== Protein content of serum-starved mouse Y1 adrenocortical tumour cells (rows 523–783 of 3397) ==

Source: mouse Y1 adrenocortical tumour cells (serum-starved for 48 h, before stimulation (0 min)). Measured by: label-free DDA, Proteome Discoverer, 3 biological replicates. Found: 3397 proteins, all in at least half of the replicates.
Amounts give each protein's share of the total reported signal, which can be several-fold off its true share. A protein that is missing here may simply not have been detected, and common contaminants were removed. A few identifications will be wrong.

- Ermp1, Endoplasmic reticulum metallopeptidase 1 [Q3UVK0]; 0.031%
- Gnb2, Guanine nucleotide-binding protein G(I)/G(S)/G(T) subunit beta-2 [P62880]; 0.031%
- Psma2, Proteasome subunit alpha type-2 [P49722]; 0.031%
- Nat10, RNA cytidine acetyltransferase [Q8K224]; 0.031%
- Cacybp, Calcyclin-binding protein [Q9CXW3]; 0.031%
- Psma6, Proteasome subunit alpha type-6 [Q9QUM9]; 0.031%
- Ranbp2, E3 SUMO-protein ligase RanBP2 [Q9ERU9]; 0.031%
- Scpep1, Retinoid-inducible serine carboxypeptidase [Q920A5]; 0.031%
- Prp4k, Serine/threonine-protein kinase PRP4 homolog [Q61136]; 0.031%
- Cpt2, Carnitine O-palmitoyltransferase 2, mitochondrial [P52825]; 0.03%
- Opa1, Dynamin-like GTPase OPA1, mitochondrial [P58281]; 0.03%
- Eif4g1, Eukaryotic translation initiation factor 4 gamma 1 [Q6NZJ6]; 0.03%
- Man2a1, Alpha-mannosidase 2 [P27046]; 0.03%
- Psmd11, 26S proteasome non-ATPase regulatory subunit 11 [Q8BG32]; 0.03%
- Letm1, Mitochondrial proton/calcium exchanger protein [Q9Z2I0]; 0.03%
- Gsto1, Glutathione S-transferase omega-1 [O09131]; 0.03%
- Pspc1, Paraspeckle component 1 [Q8R326]; 0.03%
- Eif3c, Eukaryotic translation initiation factor 3 subunit C [Q8R1B4]; 0.03%
- Psmc1, 26S proteasome regulatory subunit 4 [P62192]; 0.03%
- Rpl29, Large ribosomal subunit protein eL29 [P47915]; 0.03%
- Sfxn1, Sideroflexin-1 [Q99JR1]; 0.03%
- Lrpap1, Alpha-2-macroglobulin receptor-associated protein [P55302]; 0.03%
- Atp5pf, ATP synthase peripheral stalk subunit F6, mitochondrial [P97450]; 0.029%
- Psat1, Phosphoserine aminotransferase [Q99K85]; 0.029%
- Nme1, Nucleoside diphosphate kinase A [P15532]; 0.029%
- Psme1, Proteasome activator complex subunit 1 [P97371]; 0.029%
- Rnh1, Ribonuclease inhibitor [Q91VI7]; 0.029%
- Mapk1, Mitogen-activated protein kinase 1 [P63085]; 0.029%
- Ap2a2, AP-2 complex subunit alpha-2 [P17427]; 0.029%
- Mfge8, Lactadherin [P21956]; 0.029%
- Acsl4, Long-chain-fatty-acid--CoA ligase 4 [Q9QUJ7]; 0.029%
- Arpc1b, Actin-related protein 2/3 complex subunit 1B [Q9WV32]; 0.028%
- Copa, Coatomer subunit alpha [Q8CIE6]; 0.028%
- Top2a, DNA topoisomerase 2-alpha [Q01320]; 0.028%
- Tm9sf3, Transmembrane 9 superfamily member 3 [Q9ET30]; 0.028%
- Aldh5a1, Succinate-semialdehyde dehydrogenase, mitochondrial [Q8BWF0]; 0.028%
- Uqcrfs1, Cytochrome b-c1 complex subunit Rieske, mitochondrial [Q9CR68]; 0.028%
- Cse1l, Exportin-2 [Q9ERK4]; 0.028%
- Psmb1, Proteasome subunit beta type-1 [O09061]; 0.028%
- Arl6ip5, PRA1 family protein 3 [Q8R5J9]; 0.028%
- Lgals3, Galectin-3 [P16110]; 0.028%
- Ndufa9, NADH dehydrogenase [ubiquinone] 1 alpha subcomplex subunit 9, mitochondrial [Q9DC69]; 0.028%
- Bcap31, B-cell receptor-associated protein 31 [Q61335]; 0.028%
- Rab5b, Ras-related protein Rab-5B [P61021]; 0.028%
- Pycr2, Pyrroline-5-carboxylate reductase 2 [Q922Q4]; 0.028%
- Csnk2a1, Casein kinase II subunit alpha [Q60737]; 0.028%
- Rdx, Radixin [P26043]; 0.027%
- Pdk3, [Pyruvate dehydrogenase (acetyl-transferring)] kinase isozyme 3, mitochondrial [Q922H2]; 0.027%
- Actr2, Actin-related protein 2 [P61161]; 0.027%
- Aars1, Alanine--tRNA ligase, cytoplasmic [Q8BGQ7]; 0.027%
- Uqcrq, Cytochrome b-c1 complex subunit 8 [Q9CQ69]; 0.027%
- Nceh1, Neutral cholesterol ester hydrolase 1 [Q8BLF1]; 0.027%
- Tpt1, Translationally-controlled tumor protein [P63028]; 0.027%
- Hspg2, Basement membrane-specific heparan sulfate proteoglycan core protein [Q05793]; 0.027%
- Fkbp5, Peptidyl-prolyl cis-trans isomerase FKBP5 [Q64378]; 0.027%
- Plod3, Multifunctional procollagen lysine hydroxylase and glycosyltransferase LH3 [Q9R0E1]; 0.027%
- Pfkl, ATP-dependent 6-phosphofructokinase, liver type [P12382]; 0.027%
- Nsf, Vesicle-fusing ATPase [P46460]; 0.027%
- Atp5mf, ATP synthase F(0) complex subunit f, mitochondrial [P56135]; 0.027%
- Pcca, Propionyl-CoA carboxylase alpha chain, mitochondrial [Q91ZA3]; 0.026%
- Hmgn2, Non-histone chromosomal protein HMG-17 [P09602]; 0.026%
- Kars1, Lysine--tRNA ligase [Q99MN1]; 0.026%
- Vcl, Vinculin [Q64727]; 0.026%
- Itga3, Integrin alpha-3 [Q62470]; 0.026%
- Smc1a, Structural maintenance of chromosomes protein 1A [Q9CU62]; 0.026%
- Ap2m1, AP-2 complex subunit mu [P84091]; 0.026%
- Psap, Prosaposin [Q61207]; 0.026%
- Timm50, Mitochondrial import inner membrane translocase subunit TIM50 [Q9D880]; 0.026%
- Baz1b, Tyrosine-protein kinase BAZ1B [Q9Z277]; 0.026%
- Akr1a1, Aldo-keto reductase family 1 member A1 [Q9JII6]; 0.025%
- Bclaf1, Bcl-2-associated transcription factor 1 [Q8K019]; 0.025%
- ENSEMBL:ENSBTAP00000024146, (Bos taurus) similar to alpha-2-macroglobulin isoform 1; 0.025%
- Prmt1, Protein arginine N-methyltransferase 1 [Q9JIF0]; 0.025%
- Nomo1, BOS complex subunit NOMO1 [Q6GQT9]; 0.025%
- Gfm1, Elongation factor G, mitochondrial [Q8K0D5]; 0.025%
- Mrpl12, Large ribosomal subunit protein bL12m [Q9DB15]; 0.025%
- Srsf2, Serine/arginine-rich splicing factor 2 [Q62093]; 0.025%
- Acot7, Cytosolic acyl coenzyme A thioester hydrolase [Q91V12]; 0.025%
- Pdcd6ip, Programmed cell death 6-interacting protein [Q9WU78]; 0.025%
- Srsf4, Serine/arginine-rich splicing factor 4 [Q8VE97]; 0.025%
- Dcakd, Dephospho-CoA kinase domain-containing protein [Q8BHC4]; 0.025%
- Tra2b, Transformer-2 protein homolog beta [P62996]; 0.025%
- Bphl, Serine hydrolase BPHL [Q8R164]; 0.025%
- Luc7l2, Putative RNA-binding protein Luc7-like 2 [Q7TNC4]; 0.025%
- Ssr4, Translocon-associated protein subunit delta [Q62186]; 0.025%
- Mecr, Enoyl-[acyl-carrier-protein] reductase, mitochondrial [Q9DCS3]; 0.024%
- Capza2, F-actin-capping protein subunit alpha-2 [P47754]; 0.024%
- Esd, S-formylglutathione hydrolase [Q9R0P3]; 0.024%
- Rpl37a, Large ribosomal subunit protein eL43 [P61514]; 0.024%
- Nln, Neurolysin, mitochondrial [Q91YP2]; 0.024%
- Alad, Delta-aminolevulinic acid dehydratase [P10518]; 0.024%
- Prpf6, Pre-mRNA-processing factor 6 [Q91YR7]; 0.024%
- Psip1, PC4 and SFRS1-interacting protein [Q99JF8]; 0.024%
- Anp32a, Acidic leucine-rich nuclear phosphoprotein 32 family member A [O35381]; 0.024%
- Mcm3, DNA replication licensing factor MCM3 [P25206]; 0.024%
- Thrap3, Thyroid hormone receptor-associated protein 3 [Q569Z6]; 0.024%
- Eif1ax, Eukaryotic translation initiation factor 1A, X-chromosomal [Q8BMJ3]; 0.024%
- Stt3a, Dolichyl-diphosphooligosaccharide--protein glycosyltransferase subunit STT3A [P46978]; 0.024%
- Mthfd1, C-1-tetrahydrofolate synthase, cytoplasmic [Q922D8]; 0.024%
- Eif4b, Eukaryotic translation initiation factor 4B [Q8BGD9]; 0.023%
- Rmdn2, Regulator of microtubule dynamics protein 2 [Q8BSE0]; 0.023%
- Prep, Prolyl endopeptidase [Q9QUR6]; 0.023%
- Snrpd2, Small nuclear ribonucleoprotein Sm D2 [P62317]; 0.023%
- Timm13, Mitochondrial import inner membrane translocase subunit Tim13 [P62075]; 0.023%
- Gatd3, Glutamine amidotransferase-like class 1 domain-containing protein 3, mitochondrial [Q9D172]; 0.023%
- Psmb5, Proteasome subunit beta type-5 [O55234]; 0.023%
- Iars2, Isoleucine--tRNA ligase, mitochondrial [Q8BIJ6]; 0.023%
- Atp6v0d1, V-type proton ATPase subunit d 1 [P51863]; 0.023%
- Timm44, Mitochondrial import inner membrane translocase subunit TIM44 [O35857]; 0.023%
- Ndufs3, NADH dehydrogenase [ubiquinone] iron-sulfur protein 3, mitochondrial [Q9DCT2]; 0.023%
- Rab1b, Ras-related protein Rab-1B [Q9D1G1]; 0.023%
- Cycs, Cytochrome c, somatic [P62897]; 0.023%
- Atp6v1e1, V-type proton ATPase subunit E 1 [P50518]; 0.023%
- Atl3, Atlastin-3 [Q91YH5]; 0.023%
- H1-0, Histone H1.0 [P10922]; 0.023%
- Sf3a3, Splicing factor 3A subunit 3 [Q9D554]; 0.023%
- Copb1, Coatomer subunit beta [Q9JIF7]; 0.023%
- Ptrh2, Peptidyl-tRNA hydrolase 2, mitochondrial [Q8R2Y8]; 0.023%
- Coq8a, Atypical kinase COQ8A, mitochondrial [Q60936]; 0.023%
- Psmd7, 26S proteasome non-ATPase regulatory subunit 7 [P26516]; 0.023%
- Psmd1, 26S proteasome non-ATPase regulatory subunit 1 [Q3TXS7]; 0.023%
- Psmc6, 26S proteasome regulatory subunit 10B [P62334]; 0.022%
- Safb, Scaffold attachment factor B1 [D3YXK2]; 0.022%
- Mcm6, DNA replication licensing factor MCM6 [P97311]; 0.022%
- Htra2, Serine protease HTRA2, mitochondrial [Q9JIY5]; 0.022%
- Ruvbl2, RuvB-like 2 [Q9WTM5]; 0.022%
- Arpc4, Actin-related protein 2/3 complex subunit 4 [P59999]; 0.022%
- Rpl35a, Large ribosomal subunit protein eL33 [O55142]; 0.022%
- Pcyox1, Prenylcysteine oxidase 1 [Q9CQF9]; 0.022%
- Mlec, Malectin [Q6ZQI3]; 0.022%
- Cox7a2, Cytochrome c oxidase subunit 7A2, mitochondrial [P48771]; 0.022%
- Rangap1, Ran GTPase-activating protein 1 [P46061]; 0.022%
- Bsg, Basigin [P18572]; 0.022%
- Agpat4, 1-acyl-sn-glycerol-3-phosphate acyltransferase delta [Q8K4X7]; 0.022%
- Tmem14c, Transmembrane protein 14C [Q9CQN6]; 0.022%
- Fau, Ubiquitin-like FUBI-ribosomal protein eS30 fusion protein [P62862]; 0.022%
- Sacm1l, Phosphatidylinositol-3-phosphatase SAC1 [Q9EP69]; 0.022%
- Fam136a, Protein FAM136A [Q9CR98]; 0.022%
- Dbi, Acyl-CoA-binding protein [P31786]; 0.022%
- Vapb, Vesicle-associated membrane protein-associated protein B [Q9QY76]; 0.022%
- Rab10, Ras-related protein Rab-10 [P61027]; 0.022%
- Cttn, Src substrate cortactin [Q60598]; 0.022%
- Hdgf, Hepatoma-derived growth factor [P51859]; 0.021%
- Iars1, Isoleucine--tRNA ligase, cytoplasmic [Q8BU30]; 0.021%
- Gmps, GMP synthase [glutamine-hydrolyzing] [Q3THK7]; 0.021%
- Qars1, Glutamine--tRNA ligase [Q8BML9]; 0.021%
- Pon3, Serum paraoxonase/lactonase 3 [Q62087]; 0.021%
- Npepps, Puromycin-sensitive aminopeptidase [Q11011]; 0.021%
- Txn, Thioredoxin [P10639]; 0.021%
- Sf3a1, Splicing factor 3A subunit 1 [Q8K4Z5]; 0.021%
- Myef2, Myelin expression factor 2 [Q8C854]; 0.021%
- Mtch2, Mitochondrial carrier homolog 2 [Q791V5]; 0.021%
- Nup93, Nuclear pore complex protein Nup93 [Q8BJ71]; 0.021%
- Rnps1, RNA-binding protein with serine-rich domain 1 [Q99M28]; 0.021%
- Tmem43, Transmembrane protein 43 [Q9DBS1]; 0.021%
- Grhpr, Glyoxylate reductase/hydroxypyruvate reductase [Q91Z53]; 0.021%
- Srrm2, Serine/arginine repetitive matrix protein 2 [Q8BTI8]; 0.021%
- Caprin1, Caprin-1 [Q60865]; 0.021%
- Mrpl2, Large ribosomal subunit protein uL2m [Q9D773]; 0.021%
- Manf, Mesencephalic astrocyte-derived neurotrophic factor [Q9CXI5]; 0.021%
- Acin1, Apoptotic chromatin condensation inducer in the nucleus [Q9JIX8]; 0.021%
- Uqcrh, Cytochrome b-c1 complex subunit 6, mitochondrial [P99028]; 0.02%
- Mydgf, Myeloid-derived growth factor [Q9CPT4]; 0.02%
- Psmd3, 26S proteasome non-ATPase regulatory subunit 3 [P14685]; 0.02%
- Tpp2, Tripeptidyl-peptidase 2 [Q64514]; 0.02%
- Psma4, Proteasome subunit alpha type-4 [Q9R1P0]; 0.02%
- Fdps, Farnesyl pyrophosphate synthase [Q920E5]; 0.02%
- Ptgr1, Prostaglandin reductase 1 [Q91YR9]; 0.02%
- M6pr, Cation-dependent mannose-6-phosphate receptor [P24668]; 0.02%
- Lima1, LIM domain and actin-binding protein 1 [Q9ERG0]; 0.02%
- Mogs, Mannosyl-oligosaccharide glucosidase [Q80UM7]; 0.02%
- Psmd12, 26S proteasome non-ATPase regulatory subunit 12 [Q9D8W5]; 0.02%
- Hmgb2, High mobility group protein B2 [P30681]; 0.02%
- Cap1, Adenylyl cyclase-associated protein 1 [P40124]; 0.02%
- Erap1, Endoplasmic reticulum aminopeptidase 1 [Q9EQH2]; 0.02%
- Bola3, BolA-like protein 3 [Q8CEI1]; 0.02%
- Mapk3, Mitogen-activated protein kinase 3 [Q63844]; 0.02%
- Akr1b8, Aldose reductase-related protein 2 [P45377]; 0.02%
- Timm8a1, Mitochondrial import inner membrane translocase subunit Tim8 A [Q9WVA2]; 0.02%
- Chchd2, Coiled-coil-helix-coiled-coil-helix domain-containing protein 2 [Q9D1L0]; 0.02%
- Glrx5, Glutaredoxin-related protein 5, mitochondrial [Q80Y14]; 0.02%
- Tnpo1, Transportin-1 [Q8BFY9]; 0.02%
- Eif3d, Eukaryotic translation initiation factor 3 subunit D [O70194]; 0.02%
- Magoh, Protein mago nashi homolog [P61327]; 0.019%
- Pgm1, Phosphoglucomutase-1 [Q9D0F9]; 0.019%
- Flot1, Flotillin-1 [O08917]; 0.019%
- Gnai2, Guanine nucleotide-binding protein G(i) subunit alpha-2 [P08752]; 0.019%
- Naca, Nascent polypeptide-associated complex subunit alpha, muscle-specific form [P70670]; 0.019%
- Adh5, Alcohol dehydrogenase class-3 [P28474]; 0.019%
- Impdh2, Inosine-5'-monophosphate dehydrogenase 2 [P24547]; 0.019%
- Apoo, MICOS complex subunit Mic26 [Q9DCZ4]; 0.019%
- Cat, Catalase [P24270]; 0.019%
- Ctsa, Lysosomal protective protein [P16675]; 0.019%
- Eif3f, Eukaryotic translation initiation factor 3 subunit F [Q9DCH4]; 0.019%
- Gart, Trifunctional purine biosynthetic protein adenosine-3 [Q64737]; 0.019%
- Pgls, 6-phosphogluconolactonase [Q9CQ60]; 0.019%
- Hibch, 3-hydroxyisobutyryl-CoA hydrolase, mitochondrial [Q8QZS1]; 0.019%
- Hdac1, Histone deacetylase 1 [O09106]; 0.019%
- Prkar2a, cAMP-dependent protein kinase type II-alpha regulatory subunit [P12367]; 0.019%
- Nsun2, RNA cytosine C(5)-methyltransferase NSUN2 [Q1HFZ0]; 0.019%
- Ahsa1, Activator of 90 kDa heat shock protein ATPase homolog 1 [Q8BK64]; 0.019%
- Kgd4, Alpha-ketoglutarate dehydrogenase component 4 [Q9CQX8]; 0.019%
- Cyp51a1, Lanosterol 14-alpha demethylase [Q8K0C4]; 0.019%
- Spr, Sepiapterin reductase [Q64105]; 0.019%
- Get3, ATPase GET3 [O54984]; 0.019%
- Arpc2, Actin-related protein 2/3 complex subunit 2 [Q9CVB6]; 0.019%
- Ech1, Delta(3,5)-Delta(2,4)-dienoyl-CoA isomerase, mitochondrial [O35459]; 0.019%
- Sgpl1, Sphingosine-1-phosphate lyase 1 [Q8R0X7]; 0.019%
- Umps, Uridine 5'-monophosphate synthase [P13439]; 0.019%
- Timm10, Mitochondrial import inner membrane translocase subunit Tim10 [P62073]; 0.019%
- Psma5, Proteasome subunit alpha type-5 [Q9Z2U1]; 0.018%
- Smarcc2, SWI/SNF complex subunit SMARCC2 [Q6PDG5]; 0.018%
- Pusl1, tRNA pseudouridine synthase-like 1 [A2ADA5]; 0.018%
- Mcm4, DNA replication licensing factor MCM4 [P49717]; 0.018%
- Cbx5, Chromobox protein homolog 5 [Q61686]; 0.018%
- Ndufc2, NADH dehydrogenase [ubiquinone] 1 subunit C2 [Q9CQ54]; 0.018%
- Rbm28, RNA-binding protein 28 [Q8CGC6]; 0.018%
- Psmc2, 26S proteasome regulatory subunit 7 [P46471]; 0.018%
- Psmc5, 26S proteasome regulatory subunit 8 [P62196]; 0.018%
- Aldh4a1, Delta-1-pyrroline-5-carboxylate dehydrogenase, mitochondrial [Q8CHT0]; 0.018%
- Cav1, Caveolin-1 [P49817]; 0.018%
- Psmb2, Proteasome subunit beta type-2 [Q9R1P3]; 0.018%
- Soat1, Sterol O-acyltransferase 1 [Q61263]; 0.018%
- Clic1, Chloride intracellular channel protein 1 [Q9Z1Q5]; 0.018%
- Snrpd3, Small nuclear ribonucleoprotein Sm D3 [P62320]; 0.018%
- Srsf6, Serine/arginine-rich splicing factor 6 [Q3TWW8]; 0.018%
- Ddx18, ATP-dependent RNA helicase DDX18 [Q8K363]; 0.018%
- Nt5e, 5'-nucleotidase [Q61503]; 0.018%
- Sars1, Serine--tRNA ligase, cytoplasmic [P26638]; 0.018%
- Ndufa8, NADH dehydrogenase [ubiquinone] 1 alpha subcomplex subunit 8 [Q9DCJ5]; 0.018%
- Eif3l, Eukaryotic translation initiation factor 3 subunit L [Q8QZY1]; 0.018%
- Cdc37, Hsp90 co-chaperone Cdc37 [Q61081]; 0.018%
- Acsl3, Fatty acid CoA ligase Acsl3 [Q9CZW4]; 0.018%
- Pcyox1l, Prenylcysteine oxidase 1-like [Q8C7K6]; 0.018%
- Eif5b, Eukaryotic translation initiation factor 5B [Q05D44]; 0.018%
- Dstn, Destrin [Q9R0P5]; 0.018%
- Rpl36, Large ribosomal subunit protein eL36 [P47964]; 0.018%
- Ddx27, Probable ATP-dependent RNA helicase DDX27 [Q921N6]; 0.018%
- Dap3, Small ribosomal subunit protein mS29 [Q9ER88]; 0.018%
- Actr1b, Beta-centractin [Q8R5C5]; 0.018%
- Gns, N-acetylglucosamine-6-sulfatase [Q8BFR4]; 0.017%
- Aimp1, Aminoacyl tRNA synthase complex-interacting multifunctional protein 1 [P31230]; 0.017%
- Septin2, Septin-2 [P42208]; 0.017%
- Psmc3, 26S proteasome regulatory subunit 6A [O88685]; 0.017%
- Ctnna1, Catenin alpha-1 [P26231]; 0.017%
- Septin7, Septin-7 [O55131]; 0.017%
- Atp2b1, Plasma membrane calcium-transporting ATPase 1 [G5E829]; 0.017%
- Cad, Multifunctional protein CAD [B2RQC6]; 0.017%
- Hccs, Holocytochrome c-type synthase [P53702]; 0.017%
- Flot2, Flotillin-2 [Q60634]; 0.017%
- Anxa4, Annexin A4 [P97429]; 0.017%
- Naa15, N-alpha-acetyltransferase 15, NatA auxiliary subunit [Q80UM3]; 0.017%
- Upf1, Regulator of nonsense transcripts 1 [Q9EPU0]; 0.017%
- Srrt, Serrate RNA effector molecule homolog [Q99MR6]; 0.017%
- Spcs2, Signal peptidase complex subunit 2 [Q9CYN2]; 0.017%
- Stoml2, Stomatin-like protein 2, mitochondrial [Q99JB2]; 0.017%
- Ethe1, Persulfide dioxygenase ETHE1, mitochondrial [Q9DCM0]; 0.017%
- Ak1, Adenylate kinase isoenzyme 1 [Q9R0Y5]; 0.017%
- Arcn1, Coatomer subunit delta [Q5XJY5]; 0.017%
- Dpysl2, Dihydropyrimidinase-related protein 2 [O08553]; 0.017%
- Nup37, Nucleoporin Nup37 [Q9CWU9]; 0.017%